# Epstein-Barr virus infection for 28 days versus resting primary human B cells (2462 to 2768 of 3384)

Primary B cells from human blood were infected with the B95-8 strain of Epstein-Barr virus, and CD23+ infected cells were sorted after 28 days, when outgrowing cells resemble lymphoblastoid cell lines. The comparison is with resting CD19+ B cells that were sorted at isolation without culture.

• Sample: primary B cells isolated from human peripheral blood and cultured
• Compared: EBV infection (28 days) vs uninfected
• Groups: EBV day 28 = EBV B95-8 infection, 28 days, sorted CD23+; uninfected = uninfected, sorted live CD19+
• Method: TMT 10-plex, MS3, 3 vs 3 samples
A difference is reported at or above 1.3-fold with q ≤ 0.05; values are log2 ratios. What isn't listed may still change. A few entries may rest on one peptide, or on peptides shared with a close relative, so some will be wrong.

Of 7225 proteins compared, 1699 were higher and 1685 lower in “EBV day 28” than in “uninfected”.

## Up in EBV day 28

| Gene | Description | Log2 ratio | Same direction in |
| --- | --- | --- | --- |
| ETV6 | Transcription factor ETV6 | +0.7 | 3/3 |
| BMPR2 | Bone morphogenetic protein receptor type-2 | +0.7 | 3/3 |
| NAPA | Alpha-soluble NSF attachment protein | +0.7 | 3/3 |
| LRPAP1 | Alpha-2-macroglobulin receptor-associated protein | +0.7 | 3/3 |
| MYH10 | Myosin-10 | +0.7 | 3/3 |
| MRM3 | rRNA methyltransferase 3, mitochondrial | +0.7 | 3/3 |
| TUT1 | Speckle targeted PIP5K1A-regulated poly(A) polymerase | +0.7 | 3/3 |
| MRPS5 | Small ribosomal subunit protein uS5m | +0.7 | 3/3 |
| KATNB1 | Katanin p80 WD40 repeat-containing subunit B1 | +0.7 | 3/3 |
| NDUFAF7 | Protein arginine methyltransferase NDUFAF7, mitochondrial | +0.7 | 3/3 |
| NMI | N-myc-interactor | +0.7 | 3/3 |
| MAP7D1 | MAP7 domain-containing protein 1 | +0.7 | 3/3 |
| CSDE1 | Cold shock domain-containing protein E1 | +0.7 | 3/3 |
| CEBPZ | CCAAT/enhancer-binding protein zeta | +0.7 | 3/3 |
| OAS3 | 2'-5'-oligoadenylate synthase 3 | +0.7 | 3/3 |
| SLIRP | SRA stem-loop-interacting RNA-binding protein, mitochondrial | +0.7 | 3/3 |
| USP32 | Ubiquitin carboxyl-terminal hydrolase 32 | +0.7 | 3/3 |
| GLG1 | Golgi apparatus protein 1 | +0.7 | 3/3 |
| UBE2G2 | Ubiquitin-conjugating enzyme E2 G2 | +0.7 | 3/3 |
| COPZ1 | Coatomer subunit zeta-1 | +0.7 | 3/3 |
| MIB1 | E3 ubiquitin-protein ligase MIB1 | +0.7 | 3/3 |
| AIMP1 | Aminoacyl tRNA synthase complex-interacting multifunctional protein 1 | +0.7 | 3/3 |
| AIMP2 | Aminoacyl tRNA synthase complex-interacting multifunctional protein 2 | +0.7 | 3/3 |
| MRM1 | rRNA methyltransferase 1, mitochondrial | +0.7 | 3/3 |
| CEP152 | Centrosomal protein of 152 kDa | +0.7 | 3/3 |
| USP1 | Ubiquitin carboxyl-terminal hydrolase 1 | +0.7 | 3/3 |
| TIMM50 | Mitochondrial import inner membrane translocase subunit TIM50 | +0.7 | 3/3 |
| CALR | Calreticulin | +0.7 | 3/3 |
| PPID | Peptidyl-prolyl cis-trans isomerase D | +0.7 | 3/3 |
| OTUD6B | Deubiquitinase OTUD6B | +0.7 | 3/3 |
| RFC3 | Replication factor C subunit 3 | +0.7 | 3/3 |
| TAP1 | Antigen peptide transporter 1 | +0.7 | 3/3 |
| ATOX1 | Copper transport protein ATOX1 | +0.7 | 3/3 |
| ARMCX3 | Armadillo repeat-containing X-linked protein 3 | +0.7 | 3/3 |
| RNF213 | E3 ubiquitin-protein ligase RNF213 | +0.7 | 3/3 |
| FARP2 | FERM, ARHGEF and pleckstrin domain-containing protein 2 | +0.7 | 3/3 |
| FOXRED1 | FAD-dependent oxidoreductase domain-containing protein 1 | +0.7 | 3/3 |
| HDAC10 | Polyamine deacetylase HDAC10 | +0.7 | 3/3 |
| MAN2B1 | Lysosomal alpha-mannosidase | +0.7 | 3/3 |
| RPS27A | Ubiquitin-ribosomal protein eS31 fusion protein | +0.7 | 3/3 |
| NSUN4 | 5-cytosine rRNA methyltransferase NSUN4 | +0.7 | 3/3 |
| ENO1 | Alpha-enolase | +0.7 | 3/3 |
| DDX19A | ATP-dependent RNA helicase DDX19A | +0.7 | 3/3 |
| MRPL53 | Large ribosomal subunit protein mL53 | +0.7 | 3/3 |
| ARMC6 | Armadillo repeat-containing protein 6 | +0.7 | 3/3 |
| NT5C3A | Cytosolic 5'-nucleotidase 3A | +0.7 | 3/3 |
| IRAK3 | Interleukin-1 receptor-associated kinase 3 | +0.7 | 3/3 |
| MRPL20 | Large ribosomal subunit protein bL20m | +0.7 | 3/3 |
| CALCOCO2 | Calcium-binding and coiled-coil domain-containing protein 2 | +0.7 | 3/3 |
| HLA-C | HLA class I histocompatibility antigen, C alpha chain | +0.7 | 3/3 |
| MRPS15 | Small ribosomal subunit protein uS15m | +0.7 | 3/3 |
| TRAM1 | Translocating chain-associated membrane protein 1 | +0.7 | 3/3 |
| TRAFD1 | TRAF-type zinc finger domain-containing protein 1 | +0.7 | 3/3 |
| HEXB | Beta-hexosaminidase subunit beta | +0.7 | 3/3 |
| SGPP1 | Sphingosine-1-phosphate phosphatase 1 | +0.7 | 3/3 |
| MYEF2 | Myelin expression factor 2 | +0.7 | 3/3 |
| KTI12 | Protein KTI12 homolog | +0.7 | 3/3 |
| NASP | Nuclear autoantigenic sperm protein | +0.7 | 3/3 |
| PGAM1 | Phosphoglycerate mutase 1 | +0.7 | 3/3 |
| NUDT8 | Mitochondrial coenzyme A diphosphatase NUDT8 | +0.7 | 3/3 |
| SMN1 | Survival motor neuron protein | +0.7 | 3/3 |
| TELO2 | Telomere length regulation protein TEL2 homolog | +0.7 | 3/3 |
| LYRM2 | LYR motif-containing protein 2 | +0.7 | 3/3 |
| LYAR | Cell growth-regulating nucleolar protein | +0.7 | 3/3 |
| ARFIP2 | Arfaptin-2 | +0.7 | 3/3 |
| BAX | Apoptosis regulator BAX | +0.7 | 3/3 |
| GARS1 | Glycine--tRNA ligase | +0.7 | 3/3 |
| CYTH1 | Cytohesin-1 | +0.7 | 3/3 |
| GRSF1 | G-rich sequence factor 1 | +0.7 | 3/3 |
| AP3S1 | AP-3 complex subunit sigma-1 | +0.7 | 3/3 |
| ABCD3 | ATP-binding cassette sub-family D member 3 | +0.7 | 3/3 |
| ITPR2 | Inositol 1,4,5-trisphosphate-gated calcium channel ITPR2 | +0.7 | 3/3 |
| GAPDHS | Glyceraldehyde-3-phosphate dehydrogenase, testis-specific | +0.7 | 3/3 |
| HSP90AA1 | Heat shock protein HSP 90-alpha | +0.7 | 3/3 |
| EIF2AK4 | eIF-2-alpha kinase GCN2 | +0.7 | 3/3 |
| ETF1 | Eukaryotic peptide chain release factor subunit 1 | +0.7 | 3/3 |
| TTC27 | Tetratricopeptide repeat protein 27 | +0.7 | 3/3 |
| DYNC1LI2 | Cytoplasmic dynein 1 light intermediate chain 2 | +0.7 | 3/3 |
| MLKL | Mixed lineage kinase domain-like protein | +0.7 | 3/3 |
| ZDHHC13 | Palmitoyltransferase ZDHHC13 | +0.7 | 3/3 |
| G3BP2 | Ras GTPase-activating protein-binding protein 2 | +0.7 | 3/3 |
| UFSP2 | Ufm1-specific protease 2 | +0.7 | 3/3 |
| HMBS | Porphobilinogen deaminase | +0.7 | 3/3 |
| GIGYF2 | GRB10-interacting GYF protein 2 | +0.7 | 3/3 |
| ATXN10 | Ataxin-10 | +0.7 | 3/3 |
| TUT7 | Terminal uridylyltransferase 7 | +0.7 | 3/3 |
| RPN1 | Dolichyl-diphosphooligosaccharide--protein glycosyltransferase subunit 1 | +0.7 | 3/3 |
| LRPPRC | Leucine-rich PPR motif-containing protein, mitochondrial | +0.7 | 3/3 |
| GLRX3 | Glutaredoxin-3 | +0.7 | 3/3 |
| CHFR | E3 ubiquitin-protein ligase CHFR | +0.7 | 3/3 |
| ZNF318 | Zinc finger protein 318 | +0.7 | 3/3 |
| MRPS12 | Small ribosomal subunit protein uS12m | +0.7 | 3/3 |
| TOMM40 | Mitochondrial import receptor subunit TOM40 homolog | +0.7 | 3/3 |
| PAPSS1 | Bifunctional 3'-phosphoadenosine 5'-phosphosulfate synthase 1 | +0.7 | 3/3 |
| MRPL47 | Large ribosomal subunit protein uL29m | +0.7 | 3/3 |
| NAPG | Gamma-soluble NSF attachment protein | +0.7 | 3/3 |
| STARD9 | StAR-related lipid transfer protein 9 | +0.7 | 3/3 |
| UBA52 | Ubiquitin-ribosomal protein eL40 fusion protein | +0.7 | 3/3 |
| ATP5J2-PTCD1 | Pentatricopeptide repeat-containing protein 1, mitochondrial | +0.7 | 3/3 |
| NTMT1 | N-terminal Xaa-Pro-Lys N-methyltransferase 1 | +0.7 | 3/3 |
| PMPCB | Mitochondrial-processing peptidase subunit beta | +0.7 | 3/3 |
| ATP11C | Phospholipid-transporting ATPase IG | +0.7 | 3/3 |
| ALDH4A1 | Delta-1-pyrroline-5-carboxylate dehydrogenase, mitochondrial | +0.7 | 3/3 |
| ATP7A | Copper-transporting ATPase 1 | +0.7 | 3/3 |
| RFC4 | Replication factor C subunit 4 | +0.7 | 3/3 |
| MRPS34 | Small ribosomal subunit protein mS34 | +0.7 | 3/3 |
| MRPS18B | Small ribosomal subunit protein mS40 | +0.7 | 3/3 |
| CTPS2 | CTP synthase 2 | +0.7 | 3/3 |
| KLC2 | Kinesin light chain 2 | +0.7 | 3/3 |
| ACAD10 | Acyl-CoA dehydrogenase family member 10 | +0.7 | 3/3 |
| HPRT1 | Hypoxanthine-guanine phosphoribosyltransferase | +0.7 | 3/3 |
| TARBP2 | RISC-loading complex subunit TARBP2 | +0.7 | 3/3 |
| ZNF330 | Zinc finger protein 330 | +0.7 | 3/3 |
| PDCD11 | Protein RRP5 homolog | +0.7 | 3/3 |
| XPNPEP1 | Xaa-Pro aminopeptidase 1 | +0.7 | 3/3 |
| DDX56 | Probable ATP-dependent RNA helicase DDX56 | +0.7 | 3/3 |
| TXNL1 | Thioredoxin-like protein 1 | +0.7 | 3/3 |
| PEX14 | Peroxisomal membrane protein PEX14 | +0.7 | 3/3 |
| MRPL34 | Large ribosomal subunit protein bL34m | +0.7 | 3/3 |
| ACAA1 | 3-ketoacyl-CoA thiolase, peroxisomal | +0.7 | 3/3 |
| PA2G4 | Proliferation-associated protein 2G4 | +0.7 | 3/3 |
| EEF1B2 | Elongation factor 1-beta | +0.7 | 3/3 |
| COQ8B | Atypical kinase COQ8B, mitochondrial | +0.7 | 3/3 |
| SEC61A1 | Protein transport protein Sec61 subunit alpha isoform 1 | +0.6 | 3/3 |
| ALDOA | Fructose-bisphosphate aldolase A | +0.6 | 3/3 |
| TLK1 | Serine/threonine-protein kinase tousled-like 1 | +0.6 | 3/3 |
| SYNCRIP | Heterogeneous nuclear ribonucleoprotein Q | +0.6 | 3/3 |
| TNRC6A | Trinucleotide repeat-containing gene 6A protein | +0.6 | 3/3 |
| TRIM25 | E3 ubiquitin/ISG15 ligase TRIM25 | +0.6 | 3/3 |
| SEPTIN8 | Septin-8 | +0.6 | 3/3 |
| ELOB | Elongin-B | +0.6 | 3/3 |
| PNPT1 | Polyribonucleotide nucleotidyltransferase 1, mitochondrial | +0.6 | 3/3 |
| SFXN1 | Sideroflexin-1 | +0.6 | 3/3 |
| DDOST | Dolichyl-diphosphooligosaccharide--protein glycosyltransferase 48 kDa subunit | +0.6 | 3/3 |
| R3HDM1 | R3H domain-containing protein 1 | +0.6 | 3/3 |
| PES1 | Pescadillo homolog | +0.6 | 3/3 |
| ADSS2 | Adenylosuccinate synthetase isozyme 2 | +0.6 | 3/3 |
| LACTB2 | Endoribonuclease LACTB2 | +0.6 | 3/3 |
| CSE1L | Exportin-2 | +0.6 | 3/3 |
| RPS15A | Small ribosomal subunit protein uS8 | +0.6 | 3/3 |
| RPL19 | Large ribosomal subunit protein eL19 | +0.6 | 3/3 |
| GBP3 | Guanylate-binding protein 3 | +0.6 | 3/3 |
| EIF5A | Eukaryotic translation initiation factor 5A-1 | +0.6 | 3/3 |
| COG7 | Conserved oligomeric Golgi complex subunit 7 | +0.6 | 3/3 |
| GFM1 | Elongation factor G, mitochondrial | +0.6 | 3/3 |
| NUDCD3 | NudC domain-containing protein 3 | +0.6 | 3/3 |
| ZPR1 | Zinc finger protein ZPR1 | +0.6 | 3/3 |
| SAMD9L | Sterile alpha motif domain-containing protein 9-like | +0.6 | 3/3 |
| HTT | Huntingtin | +0.6 | 3/3 |
| MRPL44 | Large ribosomal subunit protein mL44 | +0.6 | 3/3 |
| PUS7L | Pseudouridylate synthase PUS7L | +0.6 | 3/3 |
| MRPL15 | Large ribosomal subunit protein uL15m | +0.6 | 3/3 |
| Mgu | Uroporphyrinogen-III synthase | +0.6 | 3/3 |

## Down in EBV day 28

| Gene name | Name | Log2 ratio | Same direction in |
| --- | --- | --- | --- |
| CAPZA2 | F-actin-capping protein subunit alpha-2 | -0.7 | 3/3 |
| CDS2 | Phosphatidate cytidylyltransferase 2 | -0.7 | 3/3 |
| VPS18 | Vacuolar protein sorting-associated protein 18 homolog | -0.7 | 3/3 |
| DBR1 | Lariat debranching enzyme | -0.7 | 3/3 |
| NDUFB6 | NADH dehydrogenase [ubiquinone] 1 beta subcomplex subunit 6 | -0.7 | 3/3 |
| RBM8A | RNA-binding protein 8A | -0.7 | 3/3 |
| AGL | Glycogen debranching enzyme | -0.7 | 3/3 |
| TERF2IP | Telomeric repeat-binding factor 2-interacting protein 1 | -0.7 | 3/3 |
| ILKAP | Integrin-linked kinase-associated serine/threonine phosphatase 2C | -0.7 | 3/3 |
| CRYZ | Quinone oxidoreductase | -0.7 | 3/3 |
| MPI | Mannose-6-phosphate isomerase | -0.7 | 3/3 |
| TKT | Transketolase | -0.7 | 3/3 |
| PIK3R4 | Phosphoinositide 3-kinase regulatory subunit 4 | -0.7 | 3/3 |
| SAE1 | SUMO-activating enzyme subunit 1 | -0.7 | 3/3 |
| PUS1 | Pseudouridylate synthase 1 homolog | -0.7 | 3/3 |
| SUCLG1 | Succinate--CoA ligase [ADP/GDP-forming] subunit alpha, mitochondrial | -0.7 | 3/3 |
| LSM4 | U6 snRNA-associated Sm-like protein LSm4 | -0.7 | 3/3 |
| ARL6IP4 | ADP-ribosylation factor-like protein 6-interacting protein 4 | -0.7 | 3/3 |
| ACAP1 | Arf-GAP with coiled-coil, ANK repeat and PH domain-containing protein 1 | -0.7 | 3/3 |
| HNRNPU | Heterogeneous nuclear ribonucleoprotein U | -0.7 | 3/3 |
| IFI16 | Gamma-interferon-inducible protein 16 | -0.7 | 3/3 |
| HADH | Hydroxyacyl-coenzyme A dehydrogenase, mitochondrial | -0.7 | 3/3 |
| IKZF3 | Zinc finger protein Aiolos | -0.7 | 3/3 |
| ICAM3 | Intercellular adhesion molecule 3 | -0.7 | 3/3 |
| EML2 | Echinoderm microtubule-associated protein-like 2 | -0.7 | 3/3 |
| USF2 | Upstream stimulatory factor 2 | -0.7 | 3/3 |
| NHP2 | H/ACA ribonucleoprotein complex subunit 2 | -0.7 | 3/3 |
| WASHC4 | WASH complex subunit 4 | -0.7 | 3/3 |
| CS | Citrate synthase, mitochondrial | -0.7 | 3/3 |
| KDM5A | Lysine-specific demethylase 5A | -0.7 | 3/3 |
| PRP4K | Serine/threonine-protein kinase PRP4 homolog | -0.7 | 3/3 |
| ALDH6A1 | Methylmalonate-semialdehyde/malonate-semialdehyde dehydrogenase [acylating], mitochondrial | -0.7 | 3/3 |
| ASH2L | Set1/Ash2 histone methyltransferase complex subunit ASH2 | -0.7 | 3/3 |
| PDS5A | Sister chromatid cohesion protein PDS5 homolog A | -0.7 | 3/3 |
| CTBP1 | C-terminal-binding protein 1 | -0.7 | 3/3 |
| SS18 | Protein SSXT | -0.7 | 3/3 |
| SART3 | Spliceosome associated factor 3, U4/U6 recycling protein | -0.7 | 3/3 |
| PCNP | PEST proteolytic signal-containing nuclear protein | -0.7 | 3/3 |
| NR2C2AP | Nuclear receptor 2C2-associated protein | -0.7 | 3/3 |
| RSBN1 | Lysine-specific demethylase 9 | -0.7 | 3/3 |
| PML | Protein PML | -0.7 | 3/3 |
| ARHGAP30 | Rho GTPase-activating protein 30 | -0.7 | 3/3 |
| LYPLAL1 | Lysophospholipase-like protein 1 | -0.7 | 3/3 |
| ACTB | Actin, cytoplasmic 1 | -0.7 | 3/3 |
| TFIP11 | Tuftelin-interacting protein 11 | -0.7 | 3/3 |
| EVI2A | Protein EVI2A | -0.7 | 3/3 |
| POM121C | Nuclear envelope pore membrane protein POM 121C | -0.7 | 3/3 |
| AKAP8L | A-kinase anchor protein 8-like | -0.7 | 3/3 |
| RNF169 | E3 ubiquitin-protein ligase RNF169 | -0.7 | 3/3 |
| PICALM | Phosphatidylinositol-binding clathrin assembly protein | -0.7 | 3/3 |
| FOXK1 | Forkhead box protein K1 | -0.6 | 3/3 |
| IDH3G | Isocitrate dehydrogenase [NAD] subunit gamma, mitochondrial | -0.6 | 3/3 |
| PYGB | Glycogen phosphorylase, brain form | -0.6 | 3/3 |
| ACO1 | Cytoplasmic aconitate hydratase | -0.6 | 3/3 |
| UVRAG | UV radiation resistance-associated gene protein | -0.6 | 3/3 |
| ATF7IP | Activating transcription factor 7-interacting protein 1 | -0.6 | 3/3 |
| GPS2 | G protein pathway suppressor 2 | -0.6 | 3/3 |
| NOP56 | Nucleolar protein 56 | -0.6 | 3/3 |
| APMAP | Adipocyte plasma membrane-associated protein | -0.6 | 3/3 |
| SCAF8 | SR-related and CTD-associated factor 8 | -0.6 | 3/3 |
| CUL5 | Cullin-5 | -0.6 | 3/3 |
| TIMM9 | Mitochondrial import inner membrane translocase subunit Tim9 | -0.6 | 3/3 |
| MTOR | Serine/threonine-protein kinase mTOR | -0.6 | 3/3 |
| PTPA | Serine/threonine-protein phosphatase 2A activator | -0.6 | 3/3 |
| DTX2 | Probable E3 ubiquitin-protein ligase DTX2 | -0.6 | 3/3 |
| VPS37B | Vacuolar protein sorting-associated protein 37B | -0.6 | 3/3 |
| BABAM1 | BRISC and BRCA1-A complex member 1 | -0.6 | 3/3 |
| RBM22 | Pre-mRNA-splicing factor RBM22 | -0.6 | 3/3 |
| TKFC | Triokinase/FMN cyclase | -0.6 | 3/3 |
| MICALL1 | MICAL-like protein 1 | -0.6 | 3/3 |
| NR3C1 | Glucocorticoid receptor | -0.6 | 3/3 |
| NCOA5 | Nuclear receptor coactivator 5 | -0.6 | 3/3 |
| UQCRH | Cytochrome b-c1 complex subunit 6, mitochondrial | -0.6 | 3/3 |
| SACM1L | Phosphatidylinositol-3-phosphatase SAC1 | -0.6 | 3/3 |
| COX4I1 | Cytochrome c oxidase subunit 4 isoform 1, mitochondrial | -0.6 | 3/3 |
| RBM5 | RNA-binding protein 5 | -0.6 | 3/3 |
| POGLUT1 | Protein O-glucosyltransferase 1 | -0.6 | 3/3 |
| NSMAF | Protein FAN | -0.6 | 3/3 |
| TRNT1 | CCA tRNA nucleotidyltransferase 1, mitochondrial | -0.6 | 3/3 |
| POLR2A | DNA-directed RNA polymerase II subunit RPB1 | -0.6 | 3/3 |
| PPP1CC | Serine/threonine-protein phosphatase PP1-gamma catalytic subunit | -0.6 | 3/3 |
| ZC3H18 | Zinc finger CCCH domain-containing protein 18 | -0.6 | 3/3 |
| TAF2 | Transcription initiation factor TFIID subunit 2 | -0.6 | 3/3 |
| ATG5 | Autophagy protein 5 | -0.6 | 3/3 |
| SAMSN1 | SAM domain-containing protein SAMSN-1 | -0.6 | 3/3 |
| FLOT1 | Flotillin-1 | -0.6 | 3/3 |
| SNRPA | U1 small nuclear ribonucleoprotein A | -0.6 | 3/3 |
| TAF7 | Transcription initiation factor TFIID subunit 7 | -0.6 | 3/3 |
| FAM98B | Protein FAM98B | -0.6 | 3/3 |
| ARIH1 | E3 ubiquitin-protein ligase ARIH1 | -0.6 | 3/3 |
| BBX | HMG box transcription factor BBX | -0.6 | 3/3 |
| NDUFC2 | NADH dehydrogenase [ubiquinone] 1 subunit C2 | -0.6 | 3/3 |
| COX5B | Cytochrome c oxidase subunit 5B, mitochondrial | -0.6 | 3/3 |
| SMU1 | WD40 repeat-containing protein SMU1 | -0.6 | 3/3 |
| MS4A1 | B-lymphocyte antigen CD20 | -0.6 | 3/3 |
| SSB | Lupus La protein | -0.6 | 3/3 |
| PFKL | ATP-dependent 6-phosphofructokinase, liver type | -0.6 | 3/3 |
| PRDX5 | Peroxiredoxin-5, mitochondrial | -0.6 | 3/3 |
| NDUFA7 | NADH dehydrogenase [ubiquinone] 1 alpha subcomplex subunit 7 | -0.6 | 3/3 |
| WASH2P | WAS protein family homolog 2 | -0.6 | 3/3 |
| H0YHG0 | DnaJ homolog subfamily C member 14 | -0.6 | 3/3 |
| HNRNPA0 | Heterogeneous nuclear ribonucleoprotein A0 | -0.6 | 3/3 |
| KIAA1143 | Uncharacterized protein KIAA1143 | -0.6 | 3/3 |
| UQCRC1 | Cytochrome b-c1 complex subunit 1, mitochondrial | -0.6 | 3/3 |
| SH3GLB1 | Endophilin-B1 | -0.6 | 3/3 |
| RELB | Transcription factor RelB | -0.6 | 3/3 |
| BECN1 | Beclin-1 | -0.6 | 3/3 |
| EXOC7 | Exocyst complex component 7 | -0.6 | 3/3 |
| TADA3 | Transcriptional adapter 3 | -0.6 | 3/3 |
| MARK2 | Serine/threonine-protein kinase MARK2 | -0.6 | 3/3 |
| VPS33A | Vacuolar protein sorting-associated protein 33A | -0.6 | 3/3 |
| HEATR5B | HEAT repeat-containing protein 5B | -0.6 | 3/3 |
| CDC40 | Pre-mRNA-processing factor 17 | -0.6 | 3/3 |
| GPX7 | Glutathione peroxidase 7 | -0.6 | 3/3 |
| ARAP1 | Arf-GAP with Rho-GAP domain, ANK repeat and PH domain-containing protein 1 | -0.6 | 3/3 |
| NCBP1 | Nuclear cap-binding protein subunit 1 | -0.6 | 3/3 |
| XRCC6 | X-ray repair cross-complementing protein 6 | -0.6 | 3/3 |
| AHCYL1 | S-adenosylhomocysteine hydrolase-like protein 1 | -0.6 | 3/3 |
| SERPINB9 | Serpin B9 | -0.6 | 3/3 |
| SRGAP2 | SLIT-ROBO Rho GTPase-activating protein 2 | -0.6 | 3/3 |
| NCBP3 | Nuclear cap-binding protein subunit 3 | -0.6 | 3/3 |
| CWF19L1 | CWF19-like protein 1 | -0.6 | 3/3 |
| PPP1CB | Serine/threonine-protein phosphatase PP1-beta catalytic subunit | -0.6 | 3/3 |
| CBX4 | E3 SUMO-protein ligase CBX4 | -0.6 | 3/3 |
| NUDT3 | Diphosphoinositol polyphosphate phosphohydrolase 1 | -0.6 | 3/3 |
| NIPBL | Nipped-B-like protein | -0.6 | 3/3 |
| CCAR1 | Cell division cycle and apoptosis regulator protein 1 | -0.6 | 3/3 |
| CHMP1A | Charged multivesicular body protein 1a | -0.6 | 3/3 |
| LYPLA1 | Acyl-protein thioesterase 1 | -0.6 | 3/3 |
| PPP1R21 | Protein phosphatase 1 regulatory subunit 21 | -0.6 | 3/3 |
| SRCAP | Helicase SRCAP | -0.6 | 3/3 |
| NDUFA4 | Cytochrome c oxidase subunit NDUFA4 | -0.6 | 3/3 |
| SRP9 | Signal recognition particle 9 kDa protein | -0.6 | 3/3 |
| MYH14 | Myosin-14 | -0.6 | 3/3 |
| ITPR3 | Inositol 1,4,5-trisphosphate-gated calcium channel ITPR3 | -0.6 | 3/3 |
| RAD21 | Double-strand-break repair protein rad21 homolog | -0.6 | 3/3 |
| PHF10 | PHD finger protein 10 | -0.6 | 3/3 |
| NELFA | Negative elongation factor A | -0.6 | 3/3 |
| VCPIP1 | Deubiquitinating protein VCPIP1 | -0.6 | 3/3 |
| MYH9 | Myosin-9 | -0.6 | 3/3 |
| EDF1 | Endothelial differentiation-related factor 1 | -0.6 | 3/3 |
| TBC1D22A | TBC1 domain family member 22A | -0.6 | 3/3 |
| TAF6 | Transcription initiation factor TFIID subunit 6 | -0.6 | 3/3 |
| ITFG2 | KICSTOR complex protein ITFG2 | -0.6 | 3/3 |
| SMC3 | Structural maintenance of chromosomes protein 3 | -0.6 | 3/3 |
| CPNE1 | Copine-1 | -0.6 | 3/3 |
| BRD8 | Bromodomain-containing protein 8 | -0.6 | 3/3 |
| NFKB1 | Nuclear factor NF-kappa-B p105 subunit | -0.6 | 3/3 |
| MTMR9 | Myotubularin-related protein 9 | -0.6 | 3/3 |
| BAZ1B | Tyrosine-protein kinase BAZ1B | -0.6 | 3/3 |
| API5 | Apoptosis inhibitor 5 | -0.6 | 3/3 |
| IFRD2 | Interferon-related developmental regulator 2 | -0.6 | 3/3 |
| BRK1 | Protein BRICK1 | -0.6 | 3/3 |
| HNRNPA2B1 | Heterogeneous nuclear ribonucleoproteins A2/B1 | -0.6 | 3/3 |